## Mus musculus Helz, Probable helicase with zinc finger domain

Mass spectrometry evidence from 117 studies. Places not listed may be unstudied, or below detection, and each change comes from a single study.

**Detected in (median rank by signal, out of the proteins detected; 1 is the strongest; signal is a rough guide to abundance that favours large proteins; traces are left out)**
posterior presomitic mesoderm  no. 920 of 7400 (1 study)
somites  no. 1100 of 7500 (1 study)
anterior presomitic mesoderm  no. 1200 of 7500 (1 study)
Hepa 1-6 cells  no. 1400 of 7800 (1 study)
Th17 cells  no. 1500 of 6000 (1 study)
embryo  no. 1600 of 5400 (2 studies, 900 to 2300)
gastruloids  no. 1600 of 5000 (1 study)
cortical GFP-negative cells  no. 1600 of 4700 (1 study)
γδT17 cells  no. 2100 of 6100 (1 study)
Th2 cells  no. 2300 of 7200 (2 studies, 1800 to 2900)
B cells  no. 2400 of 7500 (1 study)
spermatogonia  no. 2300 of 5900 (2 studies, 2100 to 2400)
sciatic nerve  no. 2500 of 6800 (2 studies, 1400 to 3600)
pericytes  no. 2200 of 5000 (1 study)
activated CD4+ T cells  no. 2200 of 4600 (2 studies, 2000 to 2400)
lymph node T cells  no. 3000 of 7000 (1 study)
E0771 cells  no. 2900 of 6000 (1 study)
naive CD4+ T cells  no. 2500 of 4500 (1 study)
embryonic stem cells  no. 2800 of 5300 (18 studies, middle half 2200 to 3300)
head  no. 2900 of 5800 (1 study)
epididymal white adipose tissue  no. 2600 of 4400 (1 study)
ML-1 cells  no. 3300 of 7000 (1 study)
Neuro-2a cells  no. 3400 of 7200 (2 studies, 1900 to 4800)
colon  no. 3400 of 7500 (1 study)
induced regulatory T cells  no. 2400 of 3800 (1 study)
CD4+ T cells  no. 3400 of 7100 (4 studies, 3200 to 3900)
T cells  no. 3400 of 6800 (2 studies, 2800 to 4000)
cerebral cortex  no. 3400 of 6800 (1 study)
peritoneal mast cells  no. 2900 of 4700 (1 study)
B16-F10 cells  no. 3600 of 7400 (1 study)
bEnd.3 cells  no. 3200 of 5600 (1 study)
Hoxb8 progenitor cells  no. 3000 of 4800 (1 study)
testis  no. 3900 of 7200 (3 studies, 3700 to 4100)
colon epithelial cells  no. 4000 of 7700 (1 study)
primary neurons  no. 4400 of 9200 (1 study)
podocytes  no. 4000 of 7400 (1 study)
pluripotent stem cells  no. 3900 of 7000 (1 study)
MH22a cells  no. 3700 of 6300 (1 study)
hepatoma cells  no. 4400 of 8600 (1 study)
embryonic fibroblasts  no. 3900 of 6900 (7 studies, 1100 to 4700)
cytotoxic T cells  no. 3900 of 6700 (4 studies, 3200 to 4600)
IMG microglial cells  no. 4300 of 8100 (1 study)
Ba/F3 cells  no. 3500 of 5300 (2 studies, 3300 to 3700)
tenocytes  no. 3800 of 6200 (1 study)
pancreas  no. 4300 of 7900 (1 study)
glomeruli  no. 4800 of 9700 (1 study)
activated B cells  no. 4300 of 7800 (2 studies, 3700 to 4900)
cortical astrocytes  no. 4000 of 6500 (1 study)
MutuDC cells  no. 4000 of 6400 (1 study)
bone marrow-derived macrophages  no. 4500 of 7800 (1 study)
B16 cells  no. 3800 of 5600 (1 study)
LLC cells  no. 3800 of 5500 (1 study)
NSC-34 cells  no. 4100 of 6300 (1 study)
spermatocytes  no. 4300 of 7000 (1 study)
mast cells  no. 4200 of 6600 (1 study)
striatum  no. 5000 of 8800 (1 study)
NIH-3T3 cells  no. 4400 of 6800 (1 study)
fibroblasts  no. 4800 of 7900 (1 study)
CD8+ T cells  no. 4400 of 6800 (5 studies, 3700 to 4900)
N9 microglia  no. 4300 of 6300 (1 study)
brain  no. 5000 of 8500 (4 studies, 2200 to 5700)
liver  no. 4800 of 7400 (3 studies, 4600 to 6900)
thymus  no. 5100 of 7900 (2 studies, 4700 to 5500)
cortical neurons  no. 5900 of 8600 (1 study)
kidney  no. 7000 of 11000 (1 study)

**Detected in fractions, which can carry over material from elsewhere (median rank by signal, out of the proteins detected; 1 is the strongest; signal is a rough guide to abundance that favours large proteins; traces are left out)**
striatum, synaptic membranes  no. 330 of 3000 (1 study)
T-cell blasts, exosomes  no. 720 of 3100 (1 study)

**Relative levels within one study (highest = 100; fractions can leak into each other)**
paw skin 100, sciatic nerve 91, dorsal root ganglion 3, dorsal spinal cord 3

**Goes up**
TLR9 ligand added vs none, in wild-type B cells stimulated with anti-IgM and anti-CD40 [splenic CD23+ B cells from mice, purified and stimulated in vitro]: 1.4× (n=4)
TLR9 ligand added vs none, in Rock1 knockout B cells stimulated with anti-IgM and anti-CD40 [splenic CD23+ B cells from mice, purified and stimulated in vitro]: 1.3× (n=4)
anti-CD40 + IL-4 (40 h) vs naive [B cells purified from lymph nodes of adult C57BL/6 mice]: 3.4× (n=3)
anti-IgM + anti-CD40 (40 h) vs naive [B cells purified from lymph nodes of adult C57BL/6 mice]: 2.9× (n=3)
anti-IgM + anti-CD40 + IL-4 (40 h) vs naive [B cells purified from lymph nodes of adult C57BL/6 mice]: 3.3× (n=3)
anti-IgM + IL-4 (40 h) vs naive [B cells purified from lymph nodes of adult C57BL/6 mice]: 2.8× (n=3)
day 3 vs day 0 of reprogramming, wild-type [mouse embryonic fibroblasts and early iPSC colonies during reprogramming with Yamanaka factors]: 1.8× (n=3)
wild-type Citrobacter rodentium infection vs uninfected [intestinal epithelial cells isolated from the colon of mice]: 1.5× (n=2)
4 weeks vs 1 week of age [kidney of C57BL/6J mice]: 2.6× (n=10)
Mettl9 knockout vs wild type [neural stem cells differentiated in culture from mouse E14 embryonic stem cells]: 1.6× (n=3)
Psmb7 knockout vs ROSA control knockout, both stimulated with LPS [RAW264.7-Dox-Cas9 mouse macrophage cells with Cas9 induced by doxycycline]: 1.7× (n=3)
Ube2h conditional knockout (Vav1-Cre) vs wild type [sorted blood reticulocytes of mice]: 3× (n=3)
Maea conditional knockout (Vav1-Cre) vs wild type [sorted blood reticulocytes of mice]: 3× (n=2)

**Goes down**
quizartinib (24 h) vs untreated [mouse Ba/F3 cells expressing FLT3-ITD with the insertion in the juxtamembrane domain]: 1.6× (n=4)
CYLD-deficient vs wild-type, day 3 of reprogramming [mouse embryonic fibroblasts and early iPSC colonies during reprogramming with Yamanaka factors]: 1.5× (n=3)
CYLD-deficient vs wild-type, day 4 of reprogramming [mouse embryonic fibroblasts and early iPSC colonies during reprogramming with Yamanaka factors]: 1.6× (n=3)
120 h vs 0 h [mouse embryonic stem cell-derived gastruloids]: 1.7× (n=3)
6-AN/Cys@ZIF-8 (24 h) vs untreated [mouse Hepa1-6 hepatoma cells]: 1.6× (n=4)
hepatocyte Tsc1 knockout with RagA GTP vs wild type [livers of adult female mice after 24 h fasting]: 1.7× (n=4)
zygotene vs leptotene spermatocytes [sorted male germ cells from mouse testis]: 3.1× (n=3)
retinoic acid (36 h) vs untreated [in vitro cultured undifferentiated spermatogonia from mouse testis]: 1.3× (n=3)

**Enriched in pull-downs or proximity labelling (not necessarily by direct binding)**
FLAG-Eif4a2 isoform 1 pull-down vs empty FLAG vector [anti-FLAG pull-downs from Eif4a2-knockout mouse embryonic stem cells]: quantified only in Eif4a2 iso1 (n=3)
FLAG-Eif4a2 PTC pull-down vs empty FLAG vector [anti-FLAG pull-downs from Eif4a2-knockout mouse embryonic stem cells]: quantified only in Eif4a2 PTC (n=3)
BirA*-TRIP6 proximity labelling vs BirA* alone [streptavidin pull-downs of biotinylated proteins from mouse im-PSC-C2 pancreatic fibroblasts]: quantified only in TRIP6 bait (n=3)
wild-type SFPQ pull-down vs empty vector [co-immunoprecipitations from mouse N2A cells expressing HA-tagged human SFPQ variants or empty vector]: 3.2× (n=4)
altSFPQ pull-down vs empty vector [co-immunoprecipitations from mouse N2A cells expressing HA-tagged human SFPQ variants or empty vector]: 3.9× (n=4)
NLS-truncated SFPQ pull-down vs empty vector [co-immunoprecipitations from mouse N2A cells expressing HA-tagged human SFPQ variants or empty vector]: 3.7× (n=4)
wild-type SFPQ pull-down vs empty vector, both under oxidative stress [co-immunoprecipitations from mouse N2A cells expressing HA-tagged human SFPQ variants or empty vector]: 2.6× (n=4); this study has 2 more such comparisons
SSBP1 antibody vs PABPC1 antibody [antibody-guided proximity-labeling pull-downs from mouse RAW264.7 macrophage cells]: 2.5× (n=3)
TurboID-TTP pull-down vs TurboID alone, both after LPS for 4 h [streptavidin pull-downs of biotinylated proteins from mouse RAW264.7 macrophage cells expressing TurboID]: 3.2× (n=3)
TurboID-TTP pull-down vs TurboID alone, both after epoxomicin for 4 h [streptavidin pull-downs of biotinylated proteins from mouse RAW264.7 macrophage cells expressing TurboID]: 2.9× (n=3)

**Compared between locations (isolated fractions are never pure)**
GFP-positive interneurons vs GFP-negative cells, both sham [Mus musculus]: 1.6× lower (n=6)
BFP-positive vs reporter-negative cells [FACS-sorted cells from mouse embryonic stem cell-derived gastruloids]: 2.4× higher (n=3)
exosomes vs parental cell lysate [Mus musculus T-cell blasts]: 59× higher (n=3)

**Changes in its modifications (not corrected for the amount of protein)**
S1179 phosphorylation (Q6DFV5): Ybx1 shRNA knockdown vs non-targeting shRNA [mouse Ba/F3 pro-B cells expressing JAK2 V617F]: 2.3× higher (n=4)
S1247 phosphorylation (Q6DFV5): 30 min of epiblast-like cell induction vs untreated [mouse embryonic stem cells (E14TG2a) differentiated towards epiblast-like cells]: 4.4× lower (n=4)
S1247 phosphorylation (Q6DFV5): 72 h of epiblast-like cell induction vs untreated [mouse embryonic stem cells (E14TG2a) differentiated towards epiblast-like cells]: 5.3× lower (n=4)
S1317 phosphorylation (Q6DFV5): chronic insulin vs untreated, both insulin-stimulated [mouse 3T3-L1 adipocytes differentiated in culture]: 2.6× lower (n=4)
S1317 phosphorylation (Q6DFV5): HBSS starvation (1 h) vs fed DMEM, in ULK1-re-expressing cells [ULK1/ULK2 double knockout mouse embryonic fibroblasts]: 1.7× higher (n=5)
S1636 phosphorylation (Q6DFV5): Ybx1 shRNA knockdown vs non-targeting shRNA [mouse Ba/F3 pro-B cells expressing JAK2 V617F]: 1.7× higher (n=4)
S1642 phosphorylation (Q6DFV5): JAK2 V617F vs wild-type JAK2, both untreated [mouse Ba/F3 pro-B cells expressing JAK2]: 1.9× higher (n=4)
S1668 phosphorylation (Q6DFV5): insulin (100 nM, 10 min) vs no insulin, in dexamethasone-treated cells [mouse 3T3-L1 adipocytes differentiated in culture]: quantified only in dex insulin (n=4)
S1668 phosphorylation (Q6DFV5): insulin (100 nM, 10 min) vs no insulin, in MPQ-treated cells [mouse 3T3-L1 adipocytes differentiated in culture]: quantified only in MPQ insulin (n=4)
S1668 phosphorylation (Q6DFV5): TNF vs untreated, both insulin-stimulated [mouse 3T3-L1 adipocytes differentiated in culture]: 1.7× lower (n=4)
S1668 phosphorylation (Q6DFV5): antimycin A vs untreated, both insulin-stimulated [mouse 3T3-L1 adipocytes differentiated in culture]: 2.2× lower (n=4)
S1785 phosphorylation (Q6DFV5): EPO vs untreated, wild-type JAK2 [mouse Ba/F3 pro-B cells expressing JAK2]: 1.8× higher (n=4)
S1785 phosphorylation (Q6DFV5): ruxolitinib and EPO vs EPO alone, wild-type JAK2 [mouse Ba/F3 pro-B cells expressing JAK2]: quantified only in WT EPO (n=4)
S1785 phosphorylation (Q6DFV5): 4OHT induction of cRAF-ErT2 (2 h) vs non-induced, both with DMSO [Erk1-knockout, Erk2-null mouse embryonic stem cells expressing analogue-sensitive Erk2 Q103A and inducible cRAF-ErT2]: 2.2× higher (n=3)